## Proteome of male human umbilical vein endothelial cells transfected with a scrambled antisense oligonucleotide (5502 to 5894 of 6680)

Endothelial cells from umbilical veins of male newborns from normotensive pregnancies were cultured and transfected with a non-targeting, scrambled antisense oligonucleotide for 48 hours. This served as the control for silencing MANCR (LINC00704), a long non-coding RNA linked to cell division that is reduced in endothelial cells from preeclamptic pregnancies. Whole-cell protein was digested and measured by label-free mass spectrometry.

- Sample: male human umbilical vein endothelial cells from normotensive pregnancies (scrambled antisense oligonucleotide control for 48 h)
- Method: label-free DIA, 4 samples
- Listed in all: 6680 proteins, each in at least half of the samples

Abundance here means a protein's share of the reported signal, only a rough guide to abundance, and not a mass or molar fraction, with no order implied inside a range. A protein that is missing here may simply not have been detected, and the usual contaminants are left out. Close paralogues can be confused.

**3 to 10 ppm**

| gene name | protein |
| --- | --- |
| ACOT11 | Acyl-coenzyme A thioesterase 11 |
| ACSL5 | Long-chain-fatty-acid--CoA ligase 5 |
| ACTR8 | Actin-related protein 8 |
| ADARB1 | Double-stranded RNA-specific editase 1 |
| ADGRF5 | Adhesion G protein-coupled receptor F5 |
| AGA | N(4)-(beta-N-acetylglucosaminyl)-L-asparaginase |
| AGPAT4 | 1-acyl-sn-glycerol-3-phosphate acyltransferase delta |
| AGTPBP1 | Cytosolic carboxypeptidase 1 |
| AIFM2 | Ferroptosis suppressor protein 1 |
| AK5 | Adenylate kinase isoenzyme 5 |
| AKT2 | RAC-beta serine/threonine-protein kinase |
| ALG9 | Alpha-1,2-mannosyltransferase ALG9 |
| ALKBH4 | Alpha-ketoglutarate-dependent dioxygenase alkB homolog 4 |
| ALKBH5 | RNA demethylase ALKBH5 |
| AMFR | E3 ubiquitin-protein ligase AMFR |
| AMPH | Amphiphysin |
| ANKRD1 | Ankyrin repeat domain-containing protein 1 |
| APOL1 | Apolipoprotein L1 |
| APOL3 | Apolipoprotein L3 |
| ARB2A | Cotranscriptional regulator ARB2A |
| ARFGEF3 | Brefeldin A-inhibited guanine nucleotide-exchange protein 3 |
| ARHGAP12 | Rho GTPase-activating protein 12 |
| ARHGAP27 | Rho GTPase-activating protein 27 |
| ARHGAP4 | Rho GTPase-activating protein 4 |
| ARIH2 | E3 ubiquitin-protein ligase ARIH2 |
| ATG14 | Beclin 1-associated autophagy-related key regulator |
| ATG16L1 | Autophagy-related protein 16-1 |
| ATP11A | Phospholipid-transporting ATPase IH |
| ATXN7L3B | Ataxin-7-like protein 3B |
| B4GALT5 | Beta-1,4-galactosyltransferase 5 |
| BACE2 | Beta-secretase 2 |
| BBS2 | BBSome complex member BBS2 |
| BCL7C | B-cell CLL/lymphoma 7 protein family member C |
| BET1L | BET1-like protein |
| BORCS6 | BLOC-1-related complex subunit 6 |
| BORCS7 | BLOC-1-related complex subunit 7 |
| BRD2 | Bromodomain-containing protein 2 |
| BSDC1 | BSD domain-containing protein 1 |
| BTBD2 | BTB/POZ domain-containing protein 2 |
| C15orf40 | UPF0235 protein C15orf40 |
| C1orf50 | Uncharacterized protein C1orf50 |
| C5orf24 | UPF0461 protein C5orf24 |
| C6orf120 | UPF0669 protein C6orf120 |
| C7orf25 | UPF0415 protein C7orf25 |
| CAMSAP1 | Calmodulin-regulated spectrin-associated protein 1 |
| CARD11 | Caspase recruitment domain-containing protein 11 |
| CASC3 | Protein CASC3 |
| CASP9 | Caspase-9 |
| CAV2 | Caveolin-2 |
| CBX2 | Chromobox protein homolog 2 |
| CCM2 | Cerebral cavernous malformations 2 protein |
| CCNT2 | Cyclin-T2 |
| CCNYL1 | Cyclin-Y-like protein 1 |
| CCPG1 | Cell cycle progression protein 1 |
| CD58 | Lymphocyte function-associated antigen 3 |
| CDC26 | Anaphase-promoting complex subunit CDC26 |
| CDC42EP3 | Cdc42 effector protein 3 |
| CDC45 | Cell division control protein 45 homolog |
| CDK13 | Cyclin-dependent kinase 13 |
| CDK5RAP1 | Mitochondrial tRNA methylthiotransferase CDK5RAP1 |
| CDKN2AIP | CDKN2A-interacting protein |
| CGNL1 | Cingulin-like protein 1 |
| CHCHD5 | Coiled-coil-helix-coiled-coil-helix domain-containing protein 5 |
| CHD3 | Chromodomain-helicase-DNA-binding protein 3 |
| CHKA | Choline kinase alpha |
| CHURC1 | Protein Churchill |
| CLCN6 | H(+)/Cl(-) exchange transporter 6 |
| CMC4 | Cx9C motif-containing protein 4 |
| COIL | Coilin |
| COX15 | Heme A synthase COX15 |
| CRADD | Death domain-containing protein CRADD |
| CRTC2 | CREB-regulated transcription coactivator 2 |
| CRYBG1 | Beta/gamma crystallin domain-containing protein 1 |
| CSGALNACT2 | Chondroitin sulfate N-acetylgalactosaminyltransferase 2 |
| CSRP2 | Cysteine and glycine-rich protein 2 |
| CTNNAL1 | Alpha-catulin |
| CUEDC2 | CUE domain-containing protein 2 |
| CUL7 | Cullin-7 |
| CXADR | Coxsackievirus and adenovirus receptor |
| CYBC1 | Cytochrome b-245 chaperone 1 |
| DAPK1 | Death-associated protein kinase 1 |
| DCAF16 | DDB1- and CUL4-associated factor 16 |
| DENND4A | C-myc promoter-binding protein |
| DGKH | Diacylglycerol kinase eta |
| DGKQ | Diacylglycerol kinase theta |
| DHRS3 | Short-chain dehydrogenase/reductase 3 |
| DHX35 | Probable ATP-dependent RNA helicase DHX35 |
| DMAP1 | DNA methyltransferase 1-associated protein 1 |
| DNLZ | DNL-type zinc finger protein |
| DNMT3A | DNA (cytosine-5)-methyltransferase 3A |
| DPH6 | Diphthine--ammonia ligase |
| DUSP22 | Dual specificity protein phosphatase 22 |
| DVL2 | Segment polarity protein dishevelled homolog DVL-2 |
| DYRK1A | Dual specificity tyrosine-phosphorylation-regulated kinase 1A |
| EEF1AKMT2 | EEF1A lysine methyltransferase 2 |
| EEF1AKMT4 | EEF1A lysine methyltransferase 4 |
| EHBP1L1 | EH domain-binding protein 1-like protein 1 |
| EI24 | Etoposide-induced protein 2.4 homolog |
| EMC6 | ER membrane protein complex subunit 6 |
| ENTPD1 | Ectonucleoside triphosphate diphosphohydrolase 1 |
| ENTR1 | Endosome-associated-trafficking regulator 1 |
| EPB41L5 | Band 4.1-like protein 5 |
| ERCC4 | DNA repair endonuclease XPF |
| ERCC6 | DNA excision repair protein ERCC-6 |
| ERF | ETS domain-containing transcription factor ERF |
| ERI3 | ERI1 exoribonuclease 3 |
| ETS1 | Protein C-ets-1 |
| EXD2 | Exonuclease 3'-5' domain-containing protein 2 |
| EXOG | Nuclease EXOG, mitochondrial |
| F10 | Coagulation factor X |
| FAIM | Fas apoptotic inhibitory molecule 1 |
| FBXO45 | F-box/SPRY domain-containing protein 1 |
| FBXW11 | F-box/WD repeat-containing protein 11 |
| FES | Tyrosine-protein kinase Fes/Fps |
| FKRP | Ribitol 5-phosphate transferase FKRP |
| FLYWCH2 | FLYWCH family member 2 |
| FNBP1 | Formin-binding protein 1 |
| FNBP4 | Formin-binding protein 4 |
| FOSL2 | Fos-related antigen 2 |
| FRA10AC1 | Protein FRA10AC1 |
| FRMD8 | FERM domain-containing protein 8 |
| FSAF1 | 40S small subunit processome assembly factor 1 |
| FUNDC2 | FUN14 domain-containing protein 2 |
| FXN | Frataxin, mitochondrial |
| FYN | Tyrosine-protein kinase Fyn |
| GALNT4 | Polypeptide N-acetylgalactosaminyltransferase 4 |
| GCSH | Glycine cleavage system H protein, mitochondrial |
| GID4 | Glucose-induced degradation protein 4 homolog |
| GLDC | Glycine dehydrogenase (decarboxylating), mitochondrial |
| GNAI1 | Guanine nucleotide-binding protein G(i) subunit alpha-1 |
| GOLGA5 | Golgin subfamily A member 5 |
| GPAT3 | Glycerol-3-phosphate acyltransferase 3 |
| GPATCH8 | G patch domain-containing protein 8 |
| GRK5 | G protein-coupled receptor kinase 5 |
| GTPBP2 | GTP-binding protein 2 |
| GUF1 | Translation factor GUF1, mitochondrial |
| HAUS5 | HAUS augmin-like complex subunit 5 |
| HDAC6 | Protein deacetylase HDAC6 |
| HDDC2 | 5'-deoxynucleotidase HDDC2 |
| HGF | Hepatocyte growth factor |
| HGFAC | Hepatocyte growth factor activator serine protease |
| HIRA | Protein HIRA |
| HLA-F | HLA class I histocompatibility antigen, alpha chain F |
| HMCES | Abasic site processing protein HMCES |
| HMMR | Hyaluronan mediated motility receptor |
| HNMT | Histamine N-methyltransferase |
| HSPB6 | Heat shock protein beta-6 |
| IBA57 | Iron-sulfur cluster assembly factor IBA57, mitochondrial |
| ICA1 | Islet cell autoantigen 1 |
| IFT57 | Intraflagellar transport protein 57 homolog |
| IGFBP4 | Insulin-like growth factor-binding protein 4 |
| IL4I1 | L-amino-acid oxidase |
| ILRUN | Protein ILRUN |
| INO80E | INO80 complex subunit E |
| INTS12 | Integrator complex subunit 12 |
| INTS15 | Integrator complex subunit 15 |
| INTS2 | Integrator complex subunit 2 |
| IQSEC1 | IQ motif and SEC7 domain-containing protein 1 |
| ITFG2 | KICSTOR complex protein ITFG2 |
| ITGA4 | Integrin alpha-4 |
| ITPKB | Inositol-trisphosphate 3-kinase B |
| JAG2 | Protein jagged-2 |
| KAT7 | Histone acetyltransferase KAT7 |
| KAT8 | Histone acetyltransferase KAT8 |
| KCMF1 | E3 ubiquitin-protein ligase KCMF1 |
| KCTD15 | BTB/POZ domain-containing protein KCTD15 |
| KCTD21 | BTB/POZ domain-containing protein KCTD21 |
| KCTD3 | BTB/POZ domain-containing protein KCTD3 |
| KDM1B | Lysine-specific histone demethylase 2 |
| KIAA1191 | Putative monooxygenase p33MONOX |
| KIAA1217 | Sickle tail protein homolog |
| KIF20A | Kinesin-like protein KIF20A |
| KIF3B | Kinesin-like protein KIF3B |
| KIRREL1 | Kin of IRRE-like protein 1 |
| KLHDC3 | Kelch domain-containing protein 3 |
| KLHL11 | Kelch-like protein 11 |
| KLHL5 | Kelch-like protein 5 |
| KNSTRN | Small kinetochore-associated protein |
| LAPTM4A | Lysosomal-associated transmembrane protein 4A |
| LIN9 | Protein lin-9 homolog |
| LRRC1 | Leucine-rich repeat-containing protein 1 |
| LRRC42 | Leucine-rich repeat-containing protein 42 |
| LSM14B | Protein LSM14 homolog B |
| LYN | Tyrosine-protein kinase Lyn |
| MALSU1 | Mitochondrial assembly of ribosomal large subunit protein 1 |
| MAP3K4 | Mitogen-activated protein kinase kinase kinase 4 |
| MARCHF5 | E3 ubiquitin-protein ligase MARCHF5 |
| MAZ | Myc-associated zinc finger protein |
| MBD1 | Methyl-CpG-binding domain protein 1 |
| MCL1 | Induced myeloid leukemia cell differentiation protein Mcl-1 |
| MDP1 | Magnesium-dependent phosphatase 1 |
| MECP2 | Methyl-CpG-binding protein 2 |
| MED8 | Mediator of RNA polymerase II transcription subunit 8 |
| MFSD10 | Major facilitator superfamily domain-containing protein 10 |
| MGST3 | Glutathione S-transferase 3, mitochondrial |
| MIDEAS | Mitotic deacetylase-associated SANT domain protein |
| MIER1 | Mesoderm induction early response protein 1 |
| MIF4GD | MIF4G domain-containing protein |
| MMAA | Methylmalonic aciduria type A protein, mitochondrial |
| MOB2 | MOB kinase activator 2 |
| MOCS3 | Adenylyltransferase and sulfurtransferase MOCS3 |
| MRC2 | C-type mannose receptor 2 |
| MTCL2 | Microtubule cross-linking factor 2 |
| MTERF3 | Transcription termination factor 3, mitochondrial |
| MTFP1 | Mitochondrial fission process protein 1 |
| MXRA7 | Matrix-remodeling-associated protein 7 |
| N4BP1 | NEDD4-binding protein 1 |
| NAA16 | N-alpha-acetyltransferase 16, NatA auxiliary subunit |
| NAT14 | Probable N-acetyltransferase 14 |
| NCAPG2 | Condensin-2 complex subunit G2 |
| NCBP2AS2 | Protein NCBP2AS2 |
| NCOA3 | Nuclear receptor coactivator 3 |
| NDOR1 | NADPH-dependent diflavin oxidoreductase 1 |
| NDST1 | Bifunctional heparan sulfate N-deacetylase/N-sulfotransferase 1 |
| NDUFC2 | NADH dehydrogenase [ubiquinone] 1 subunit C2 |
| NEK3 | Serine/threonine-protein kinase Nek3 |
| NEPRO | Nucleolus and neural progenitor protein |
| NFATC2 | Nuclear factor of activated T-cells, cytoplasmic 2 |
| NRBF2 | Nuclear receptor-binding factor 2 |
| NRF1 | Nuclear respiratory factor 1 |
| NSMCE2 | E3 SUMO-protein ligase NSE2 |
| NSUN4 | 5-cytosine rRNA methyltransferase NSUN4 |
| NSUN6 | tRNA (cytosine(72)-C(5))-methyltransferase NSUN6 |
| NTHL1 | Endonuclease III-like protein 1 |
| NUBPL | Iron-sulfur cluster transfer protein NUBPL |
| NXT1 | NTF2-related export protein 1 |
| PACS2 | Phosphofurin acidic cluster sorting protein 2 |
| PAN3 | PAN2-PAN3 deadenylation complex subunit PAN3 |
| PANK3 | Pantothenate kinase 3 |
| PCIF1 | mRNA (2'-O-methyladenosine-N(6)-)-methyltransferase |
| PCTP | Phosphatidylcholine transfer protein |
| PDE4DIP | Myomegalin |
| PDLIM2 | PDZ and LIM domain protein 2 |
| PHACTR2 | Phosphatase and actin regulator 2 |
| PHIP | PH-interacting protein |
| PHLDA1 | Pleckstrin homology-like domain family A member 1 |
| PIGU | GPI-anchor transamidase component PIGU |
| PLAU | Urokinase-type plasminogen activator |
| PLCB1 | 1-phosphatidylinositol 4,5-bisphosphate phosphodiesterase beta-1 |
| PLEKHA1 | Pleckstrin homology domain-containing family A member 1 |
| PLEKHA5 | Pleckstrin homology domain-containing family A member 5 |
| PLIN2 | Perilipin-2 |
| PLS1 | Plastin-1 |
| PMF1 | Polyamine-modulated factor 1 |
| PMS1 | PMS1 protein homolog 1 |
| PMS2 | Mismatch repair endonuclease PMS2 |
| POLB | DNA polymerase beta |
| POM121C | Nuclear envelope pore membrane protein POM 121C |
| POMGNT1 | Protein O-linked-mannose beta-1,2-N-acetylglucosaminyltransferase 1 |
| POMK | Protein O-mannose kinase |
| PPTC7 | Protein phosphatase PTC7 homolog |
| PSTPIP2 | Proline-serine-threonine phosphatase-interacting protein 2 |
| PTCD1 | Pentatricopeptide repeat-containing protein 1, mitochondrial |
| PTEN | Phosphatidylinositol 3,4,5-trisphosphate 3-phosphatase and dual-specificity protein phosphatase PTEN |
| PTPRG | Receptor-type tyrosine-protein phosphatase gamma |
| PUM2 | Pumilio homolog 2 |
| PURA | Transcriptional activator protein Pur-alpha |
| PUS3 | tRNA pseudouridine(38/39) synthase |
| PUS7L | Pseudouridylate synthase PUS7L |
| RAD51C | DNA repair protein RAD51 homolog 3 |
| RASSF3 | Ras association domain-containing protein 3 |
| RAVER2 | Ribonucleoprotein PTB-binding 2 |
| RBIS | Ribosomal biogenesis factor |
| RBSN | Rabenosyn-5 |
| RC3H1 | Roquin-1 |
| RCHY1 | RING finger and CHY zinc finger domain-containing protein 1 |
| RDH13 | Retinol dehydrogenase 13 |
| REEP3 | Receptor expression-enhancing protein 3 |
| REL | Proto-oncogene c-Rel |
| RELB | Transcription factor RelB |
| REPIN1 | DNA-binding protein REPIN1 |
| RIC1 | Guanine nucleotide exchange factor subunit RIC1 |
| RIDA | 2-iminobutanoate/2-iminopropanoate deaminase |
| RNF121 | E3 ubiquitin ligase RNF121 |
| ROBO1 | Roundabout homolog 1 |
| ROMO1 | Reactive oxygen species modulator 1 |
| RP9 | Retinitis pigmentosa 9 protein |
| RPS19BP1 | Active regulator of SIRT1 |
| RPUSD4 | Pseudouridylate synthase RPUSD4, mitochondrial |
| RTN4IP1 | NAD(P)H oxidoreductase RTN4IP1, mitochondrial |
| RXRB | Retinoic acid receptor RXR-beta |
| SAP130 | Histone deacetylase complex subunit SAP130 |
| SAP30 | Histone deacetylase complex subunit SAP30 |
| SDCCAG8 | Serologically defined colon cancer antigen 8 |
| SDE2 | Splicing regulator SDE2 |
| SDHAF2 | Succinate dehydrogenase assembly factor 2, mitochondrial |
| SELE | E-selectin |
| SELENOK | Selenoprotein K |
| SELENOS | Selenoprotein S |
| SEMA4B | Semaphorin-4B |
| SESN2 | Sestrin-2 |
| SESTD1 | SEC14 domain and spectrin repeat-containing protein 1 |
| SH2B3 | SH2B adapter protein 3 |
| SH3BP5L | SH3 domain-binding protein 5-like |
| SH3RF1 | E3 ubiquitin-protein ligase SH3RF1 |
| SIRPA | Tyrosine-protein phosphatase non-receptor type substrate 1 |
| SLC15A3 | Solute carrier family 15 member 3 |
| SLC25A17 | Peroxisomal membrane protein PMP34 |
| SLC25A19 | Mitochondrial thiamine pyrophosphate carrier |
| SLC38A7 | Sodium-coupled neutral amino acid transporter 7 |
| SLC39A10 | Zinc transporter ZIP10 |
| SLC5A6 | Sodium-dependent multivitamin transporter |
| SLC7A6 | Y+L amino acid transporter 2 |
| SMARCAL1 | SWI/SNF-related matrix-associated actin-dependent regulator of chromatin subfamily A-like protein 1 |
| SNUPN | Snurportin-1 |
| SNX15 | Sorting nexin-15 |
| SPATA20 | Spermatogenesis-associated protein 20 |
| SPG11 | Spatacsin |
| SPHK2 | Sphingosine kinase 2 |
| SPPL2B | Signal peptide peptidase-like 2B |
| SPTY2D1 | Protein SPT2 homolog |
| SSH3 | Protein phosphatase Slingshot homolog 3 |
| ST3GAL1 | CMP-N-acetylneuraminate-beta-galactosamide-alpha-2,3-sialyltransferase 1 |
| ST6GAL1 | Beta-galactoside alpha-2,6-sialyltransferase 1 |
| STX8 | Syntaxin-8 |
| SUMF1 | Formylglycine-generating enzyme |
| SYNE3 | Nesprin-3 |
| TAF2 | Transcription initiation factor TFIID subunit 2 |
| TAF6L | TAF6-like RNA polymerase II p300/CBP-associated factor-associated factor 65 kDa subunit 6L |
| TANC2 | Protein TANC2 |
| TARBP2 | RISC-loading complex subunit TARBP2 |
| TAX1BP1 | Tax1-binding protein 1 |
| TBC1D2 | TBC1 domain family member 2A |
| TBC1D2B | TBC1 domain family member 2B |
| TBP | TATA-box-binding protein |
| TBXAS1 | Thromboxane-A synthase |
| TCF4 | Transcription factor 4 |
| TDG | G/T mismatch-specific thymine DNA glycosylase |
| TDP2 | Tyrosyl-DNA phosphodiesterase 2 |
| TERF2 | Telomeric repeat-binding factor 2 |
| TEX30 | Testis-expressed protein 30 |
| THSD4 | Thrombospondin type-1 domain-containing protein 4 |
| THTPA | Thiamine-triphosphatase |
| TIMM10B | Mitochondrial import inner membrane translocase subunit Tim10 B |
| TIMM21 | Mitochondrial import inner membrane translocase subunit Tim21 |
| TLE5 | TLE family member 5 |
| TMEM131 | Transmembrane protein 131 |
| TMEM237 | Transmembrane protein 237 |
| TNFAIP2 | Tumor necrosis factor alpha-induced protein 2 |
| TNFAIP8L1 | Tumor necrosis factor alpha-induced protein 8-like protein 1 |
| TNS2 | Tensin-2 |
| TP53BP2 | Apoptosis-stimulating of p53 protein 2 |
| TPX2 | Targeting protein for Xklp2 |
| TRAPPC6B | Trafficking protein particle complex subunit 6B |
| TRAPPC9 | Trafficking protein particle complex subunit 9 |
| TREX1 | Three-prime repair exonuclease 1 |
| TRIM38 | E3 ubiquitin-protein ligase TRIM38 |
| TRIM4 | E3 ubiquitin-protein ligase TRIM4 |
| TRNAU1AP | tRNA selenocysteine 1-associated protein 1 |
| TSR3 | 18S rRNA aminocarboxypropyltransferase |
| TTC19 | Tetratricopeptide repeat protein 19, mitochondrial |
| TTF2 | Transcription termination factor 2 |
| TUBGCP6 | Gamma-tubulin complex component 6 |
| TYK2 | Non-receptor tyrosine-protein kinase TYK2 |
| TYSND1 | Peroxisomal leader peptide-processing protease |
| TYW1 | S-adenosyl-L-methionine-dependent tRNA 4-demethylwyosine synthase TYW1 |
| TYW5 | tRNA wybutosine-synthesizing protein 5 |
| UBAC1 | Ubiquitin-associated domain-containing protein 1 |
| UBASH3B | Ubiquitin-associated and SH3 domain-containing protein B |
| UBR3 | E3 ubiquitin-protein ligase UBR3 |
| UCKL1 | Uridine-cytidine kinase-like 1 |
| UGCG | Ceramide glucosyltransferase |
| URM1 | Ubiquitin-related modifier 1 |
| USP40 | Ubiquitin carboxyl-terminal hydrolase 40 |
| USP46 | Ubiquitin carboxyl-terminal hydrolase 46 |
| VAMP4 | Vesicle-associated membrane protein 4 |
| VARS2 | Valine--tRNA ligase, mitochondrial |
| VCAN | Versican core protein |
| VCF1 | Protein VCF1 |
| VMP1 | Vacuole membrane protein 1 |
| VPS13A | Intermembrane lipid transfer protein VPS13A |
| WASF1 | Actin-binding protein WASF1 |
| WDCP | WD repeat and coiled-coil-containing protein |
| WDR20 | WD repeat-containing protein 20 |
| WDR54 | WD repeat-containing protein 54 |
| WDTC1 | WD and tetratricopeptide repeats protein 1 |
| WIPI1 | WD repeat domain phosphoinositide-interacting protein 1 |
| WWC3 | Protein WWC3 |
| XYLB | Xylulose kinase |
| YEATS2 | YEATS domain-containing protein 2 |
| ZBTB7A | Zinc finger and BTB domain-containing protein 7A |
| ZCRB1 | Zinc finger CCHC-type and RNA-binding motif-containing protein 1 |
| ZDHHC20 | Palmitoyltransferase ZDHHC20 |
| ZEB1 | Zinc finger E-box-binding homeobox 1 |
| ZER1 | Protein zer-1 homolog |
| ZGPAT | Zinc finger CCCH-type with G patch domain-containing protein |
| ZKSCAN1 | Zinc finger protein with KRAB and SCAN domains 1 |
| ZMIZ2 | Zinc finger MIZ domain-containing protein 2 |
| ZNF22 | Zinc finger protein 22 |
| ZNF24 | Zinc finger protein 24 |
| ZNF384 | Zinc finger protein 384 |
| ZNF787 | Zinc finger protein 787 |
| ZYG11B | Protein zyg-11 homolog B |